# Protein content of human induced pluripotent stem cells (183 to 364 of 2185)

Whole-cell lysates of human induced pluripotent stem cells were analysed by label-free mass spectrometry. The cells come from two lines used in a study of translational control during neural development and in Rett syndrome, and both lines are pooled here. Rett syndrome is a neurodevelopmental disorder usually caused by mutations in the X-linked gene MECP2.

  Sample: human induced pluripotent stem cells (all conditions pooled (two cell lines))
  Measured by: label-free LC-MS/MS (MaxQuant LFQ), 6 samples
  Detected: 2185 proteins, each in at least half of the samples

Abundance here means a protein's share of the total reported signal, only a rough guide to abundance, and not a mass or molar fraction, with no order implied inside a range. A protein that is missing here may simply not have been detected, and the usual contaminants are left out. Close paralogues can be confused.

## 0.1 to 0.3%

| gene name | protein |
| --- | --- |
| AASS | Alpha-aminoadipic semialdehyde synthase, mitochondrial |
| ACLY | ATP-citrate synthase |
| ACTC1/ACTA1/ACTG2 | Actin, alpha cardiac muscle 1 |
| ACTN1 | Alpha-actinin-1 |
| ANXA2/ANXA2P2 | Annexin A2 |
| DDX5 | Probable ATP-dependent RNA helicase DDX5 |
| DNMT3B | DNA (cytosine-5)-methyltransferase 3B |
| FKBP4 | Peptidyl-prolyl cis-trans isomerase FKBP4 |
| FUBP1 | Far upstream element-binding protein 1 |
| GDI1 | Rab GDP dissociation inhibitor alpha |
| GLRX3 | Glutaredoxin-3 |
| GPI | Glucose-6-phosphate isomerase |
| HNRNPAB | Heterogeneous nuclear ribonucleoprotein A/B |
| IPO5 | Importin-5 |
| MCM3 | DNA replication licensing factor MCM3 |
| PDIA4 | Protein disulfide-isomerase A4 |
| PHB2 | Prohibitin-2 |
| PPIB | Peptidyl-prolyl cis-trans isomerase B |
| PPP2R1A | Serine/threonine-protein phosphatase 2A 65 kDa regulatory subunit A alpha isoform |
| PRDX2 | Peroxiredoxin-2 |
| RPL12 | Large ribosomal subunit protein uL11 |
| SALL2 | Sal-like protein 2 |
| SRSF1 | Serine/arginine-rich splicing factor 1 |
| TPM3 | Tropomyosin alpha-3 chain |
| VDAC1 | Non-selective voltage-gated ion channel VDAC1 |
| VDAC2 | Non-selective voltage-gated ion channel VDAC2 |

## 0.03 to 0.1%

| symbol | protein name |
| --- | --- |
| AARS1 | Alanine--tRNA ligase, cytoplasmic |
| ALYREF | THO complex subunit 4 |
| ANP32A | Acidic leucine-rich nuclear phosphoprotein 32 family member A |
| APEX1 | DNA repair nuclease/redox regulator APEX1 |
| ARHGDIA | Rho GDP-dissociation inhibitor 1 |
| ATP1A3 | Sodium/potassium-transporting ATPase subunit alpha-3 |
| BSG | Basigin |
| CACYBP | Calcyclin-binding protein |
| CAD | Multifunctional protein CAD |
| CAND1 | Cullin-associated NEDD8-dissociated protein 1 |
| CAP1 | Adenylyl cyclase-associated protein 1 |
| CAPZB | F-actin-capping protein subunit beta |
| CBS | Cystathionine beta-synthase |
| CBX3 | Chromobox protein homolog 3 |
| CKAP4 | Cytoskeleton-associated protein 4 |
| CLIC1 | Chloride intracellular channel protein 1 |
| CNDP2 | Cytosolic non-specific dipeptidase |
| CNN2 | Calponin-2 |
| CRMP1 | Dihydropyrimidinase-related protein 1 |
| DBN1 | Drebrin |
| DDX21 | Nucleolar RNA helicase 2 |
| DDX3X/DDX3Y | ATP-dependent RNA helicase DDX3X |
| DHX15 | ATP-dependent RNA helicase DHX15 |
| DSP | Desmoplakin |
| EEF1B2 | Elongation factor 1-beta |
| EEF1D | Elongation factor 1-delta |
| EIF2S3/EIF2S3B | Eukaryotic translation initiation factor 2 subunit 3 |
| EIF3A | Eukaryotic translation initiation factor 3 subunit A |
| EIF3C/EIF3CL | Eukaryotic translation initiation factor 3 subunit C |
| EIF5A/EIF5AL1 | Eukaryotic translation initiation factor 5A-1 |
| EPRS1 | Bifunctional glutamate/proline--tRNA ligase |
| FABP5 | Fatty acid-binding protein 5 |
| FLNB | Filamin-B |
| FUS | RNA-binding protein FUS |
| G3BP1 | Ras GTPase-activating protein-binding protein 1 |
| GARS1 | Glycine--tRNA ligase |
| GART | Trifunctional purine biosynthetic protein adenosine-3 |
| GNB1 | Guanine nucleotide-binding protein G(I)/G(S)/G(T) subunit beta-1 |
| GOT2 | Aspartate aminotransferase, mitochondrial |
| H1-5 | Histone H1.5 |
| H2AZ2/H2AZ1 | Histone H2A.V |
| H3-3A | Histone H3.3 |
| H3C15 | Histone H3.2 |
| HK1 | Hexokinase-1 |
| HMGB3 | High mobility group protein B3 |
| HNRNPA0 | Heterogeneous nuclear ribonucleoprotein A0 |
| HNRNPDL | Heterogeneous nuclear ribonucleoprotein D-like |
| HNRNPH3 | Heterogeneous nuclear ribonucleoprotein H3 |
| HSD17B4 | Peroxisomal multifunctional enzyme type 2 |
| HSPA1A | Heat shock 70 kDa protein 1A |
| HSPA6/HSPA7 | Heat shock 70 kDa protein 6 |
| HSPH1 | Heat shock protein 105 kDa |
| HYOU1 | Hypoxia up-regulated protein 1 |
| IARS1 | Isoleucine--tRNA ligase, cytoplasmic |
| IGF2BP3 | Insulin-like growth factor 2 mRNA-binding protein 3 |
| ILF2 | Interleukin enhancer-binding factor 2 |
| IMPDH2 | Inosine-5'-monophosphate dehydrogenase 2 |
| KHSRP | Far upstream element-binding protein 2 |
| KRT18 | Keratin, type I cytoskeletal 18 |
| KRT19 | Keratin, type I cytoskeletal 19 |
| LARS1 | Leucine--tRNA ligase, cytoplasmic |
| LMNB2 | Lamin-B2 |
| MAP1B | Microtubule-associated protein 1B |
| MAPRE1 | Microtubule-associated protein RP/EB family member 1 |
| MCM4 | DNA replication licensing factor MCM4 |
| MCM7 | DNA replication licensing factor MCM7 |
| MSH2 | DNA mismatch repair protein Msh2 |
| NACA | Nascent polypeptide-associated complex subunit alpha |
| NAP1L4 | Nucleosome assembly protein 1-like 4 |
| NARS1 | Asparagine--tRNA ligase, cytoplasmic |
| NES | Nestin |
| NPEPPS | Puromycin-sensitive aminopeptidase |
| PA2G4 | Proliferation-associated protein 2G4 |
| PARK7 | Parkinson disease protein 7 |
| PCBP2 | Poly(rC)-binding protein 2 |
| PCNA | Proliferating cell nuclear antigen |
| PGAP1 | GPI inositol-deacylase |
| PGRMC1 | Membrane-associated progesterone receptor component 1 |
| PLS3 | Plastin-3 |
| PPP1CB | Serine/threonine-protein phosphatase PP1-beta catalytic subunit |
| PRDX3 | Thioredoxin-dependent peroxide reductase, mitochondrial |
| PSAP | Prosaposin |
| PSIP1 | PC4 and SFRS1-interacting protein |
| PSMA6 | Proteasome subunit alpha type-6 |
| PSMC4 | 26S proteasome regulatory subunit 6B |
| PSMD2 | 26S proteasome non-ATPase regulatory subunit 2 |
| PTGES3 | Prostaglandin E synthase 3 |
| PTMA | Prothymosin alpha |
| RAB11B/RAB11A | Ras-related protein Rab-11B |
| RANBP1 | Ran-specific GTPase-activating protein |
| RBBP7 | Histone-binding protein RBBP7 |
| RPL10 | Large ribosomal subunit protein uL16 |
| RPL10A | Large ribosomal subunit protein uL1 |
| RPL11 | Large ribosomal subunit protein uL5 |
| RPL13A | Large ribosomal subunit protein uL13 |
| RPL14 | Large ribosomal subunit protein eL14 |
| RPL17 | Large ribosomal subunit protein uL22 |
| RPL18 | Large ribosomal subunit protein eL18 |
| RPL23 | Large ribosomal subunit protein uL14 |
| RPL23A | Large ribosomal subunit protein uL23 |
| RPL26/RPL26L1 | Large ribosomal subunit protein uL24 |
| RPL27A | Large ribosomal subunit protein uL15 |
| RPL30 | Large ribosomal subunit protein eL30 |
| RPL31 | Large ribosomal subunit protein eL31 |
| RPL34 | Large ribosomal subunit protein eL34 |
| RPL35 | Large ribosomal subunit protein uL29 |
| RPL8 | Large ribosomal subunit protein uL2 |
| RPL9 | Large ribosomal subunit protein uL6 |
| RPLP2 | Large ribosomal subunit protein P2 |
| RPN1 | Dolichyl-diphosphooligosaccharide--protein glycosyltransferase subunit 1 |
| RPS10 | Small ribosomal subunit protein eS10 |
| RPS14 | Small ribosomal subunit protein uS11 |
| RPS15A | Small ribosomal subunit protein uS8 |
| RPS16 | Small ribosomal subunit protein uS9 |
| RPS17 | Small ribosomal subunit protein eS17 |
| RPS20 | Small ribosomal subunit protein uS10 |
| RPS23 | Small ribosomal subunit protein uS12 |
| RPS24 | Small ribosomal subunit protein eS24 |
| RPS25 | Small ribosomal subunit protein eS25 |
| RPS26/RPS26P11 | Small ribosomal subunit protein eS26 |
| RPS28 | Small ribosomal subunit protein eS28 |
| RTRAF | RNA transcription, translation and transport factor protein |
| RUVBL1 | RuvB-like 1 |
| SEPTIN2 | Septin-2 |
| SERBP1 | SERPINE1 mRNA-binding protein 1 |
| SERPINB9 | Serpin B9 |
| SF3B3 | Splicing factor 3B subunit 3 |
| SFN | 14-3-3 protein sigma |
| SHMT2 | Serine hydroxymethyltransferase, mitochondrial |
| SLC25A3 | Solute carrier family 25 member 3 |
| SLC3A2 | Amino acid transporter heavy chain SLC3A2 |
| SNRPD1 | Small nuclear ribonucleoprotein Sm D1 |
| SNRPD3 | Small nuclear ribonucleoprotein Sm D3 |
| SOD1 | Superoxide dismutase [Cu-Zn] |
| SPTAN1 | Spectrin alpha chain, non-erythrocytic 1 |
| SPTBN1 | Spectrin beta chain, non-erythrocytic 1 |
| SRSF6 | Serine/arginine-rich splicing factor 6 |
| SRSF7 | Serine/arginine-rich splicing factor 7 |
| SSRP1 | FACT complex subunit SSRP1 |
| ST13/ST13P5/ST13P4 | Hsc70-interacting protein |
| SUPT16H | FACT complex subunit SPT16 |
| SYNCRIP | Heterogeneous nuclear ribonucleoprotein Q |
| SYNE1 | Nesprin-1 |
| TAGLN | Transgelin |
| TARS1 | Threonine--tRNA ligase 1, cytoplasmic |
| TBCA | Tubulin-specific chaperone A |
| TMSB4X | Thymosin beta-4 |
| TPM1 | Tropomyosin alpha-1 chain |
| TPT1 | Translationally-controlled tumor protein |
| TRIM71 | E3 ubiquitin-protein ligase TRIM71 |
| TUFM | Elongation factor Tu, mitochondrial |
| TXN | Thioredoxin |
| VARS1 | Valine--tRNA ligase |
| WDR1 | WD repeat-containing protein 1 |
| YWHAB | 14-3-3 protein beta/alpha |
| YWHAH | 14-3-3 protein eta |